## Sbno2 – Protein strawberry notch homolog 2, Mus musculus

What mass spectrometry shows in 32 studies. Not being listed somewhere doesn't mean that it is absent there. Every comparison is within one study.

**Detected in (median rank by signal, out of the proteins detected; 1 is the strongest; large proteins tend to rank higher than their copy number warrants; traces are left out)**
spermatocytes; no. 2000 of 7000 (1 study)
spermatogonia; no. 2600 of 7300 (1 study)
round spermatids; no. 2800 of 6100 (2 studies)
femur; no. 2900 of 6200 (1 study)
forearm bone; no. 3000 of 6400 (1 study)
spinal cord macrophages; no. 3600 of 8400 (1 study)
immortalized bone marrow-derived macrophages; no. 2900 of 4900 (1 study)
pelvis; no. 3300 of 6100 (1 study)
Th2 cells; no. 3600 of 7100 (1 study)
testis; no. 4200 of 8900 (2 studies, 3400 to 4900)
T cells; no. 3900 of 7400 (1 study)
lung adenocarcinoma cells; no. 3600 of 5500 (1 study)
colon; no. 5000 of 9400 (2 studies, 4000 to 5900)
CD8+ T cells; no. 4600 of 6900 (2 studies, 4400 to 4900)
retina; no. 4800 of 7300 (1 study)
cerebellum; no. 4800 of 6900 (1 study)
microglia; no. 5400 of 8500 (2 studies, 4700 to 6100)

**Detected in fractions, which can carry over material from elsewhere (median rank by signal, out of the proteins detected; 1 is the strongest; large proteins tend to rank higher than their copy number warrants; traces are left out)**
embryonic stem cells, chromatin; no. 1500 of 5700 (2 studies, 750 to 2200)

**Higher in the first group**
primary B cells from mouse lymph nodes; activated vs naive: 2.3x (n=3)
splenic CD23+ B cells from mice, purified and stimulated in vitro; TLR9 ligand added vs none, in wild-type B cells stimulated with anti-IgM and anti-CD40: 2.6x (n=4)
splenic CD23+ B cells from mice, purified and stimulated in vitro; TLR9 ligand added vs none, in Rock1 knockout B cells stimulated with anti-IgM and anti-CD40: 2.2x (n=4)
decellularized extracellular matrix of colon from mice; DSS colitis day 10 vs healthy: 3.1x (n=5)
EpCAM+ colonic epithelial cells sorted from distal colon of C57BL/6 mice; wild-type C. rodentium-attached cells (6 dpi) vs uninfected: 1.8x (n=3)
EpCAM+ colonic epithelial cells sorted from distal colon of C57BL/6 mice; CRM12 C. rodentium-attached cells (6 dpi) vs uninfected: 1.4x (n=3)
L3-5 dorsal root ganglia of 4-week-old male mice; spared nerve injury vs sham, 10 days after surgery: 1.7x (n=6)
mouse embryonic stem cells (E14TG2a) differentiated towards epiblast-like cells; 48 h of epiblast-like cell induction vs untreated: 1.9x (n=4)
intestinal epithelial cells isolated from the colon of mice; wild-type Citrobacter rodentium infection vs uninfected: 2x (n=2)
MutuDC dendritic cell line from mouse; CpG vs mock: 4x (n=3)
back skin of adult mice; imiquimod with vehicle gel vs vehicle gel only: 2.5x (n=6)

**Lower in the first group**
in vitro activated cytotoxic T lymphocytes from mouse, maintained in IL-2; Usp30 knockout vs wild type, both restimulated with anti-CD3 for 4.5 h plus cycloheximide: 1.8x (n=4)
mouse EPP2 pancreatic cancer cells with doxycycline-induced Cas9; Ctu1 knockout vs control, both with 50 nM rapamycin: 1.6x (n=5)
mouse EPP2 pancreatic cancer cells with doxycycline-induced Cas9; Elp3 knockout vs control, both with 50 nM rapamycin: 1.5x (n=5)
mouse EPP2 pancreatic cancer cells with doxycycline-induced Cas9; 50 nM rapamycin (40 h) vs DMSO in Ctu1 knockout cells: 1.8x (n=5)
mouse EPP2 pancreatic cancer cells with doxycycline-induced Cas9; 50 nM rapamycin (40 h) vs DMSO in Elp3 knockout cells: 1.7x (n=5)
back skin of adult mice; cligosiban vs vehicle gel, both with imiquimod: 2.1x (n=6)
back skin of adult mice; anti-IL-17RA antibody vs vehicle gel, both with imiquimod: 2.4x (n=6)

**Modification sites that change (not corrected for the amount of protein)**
S1256 phosphorylation (Q7TNB8): ULK1/ULK2 double knockout mouse embryonic fibroblasts; HBSS starvation (1 h) vs fed DMEM, in ULK1-re-expressing cells: 1.6x lower (n=5)
T1237 phosphorylation (Q7TNB8): mouse NMuMG mammary epithelial cells stably expressing the indicated construct; Fgfr2 lacking exon 18 overexpression vs GFP: 1.8x lower (n=4)
T1237 phosphorylation (Q7TNB8): mouse NMuMG mammary epithelial cells stably expressing the indicated construct; Fgfr2 lacking exon 18 vs full-length Fgfr2: 1.5x lower (n=4)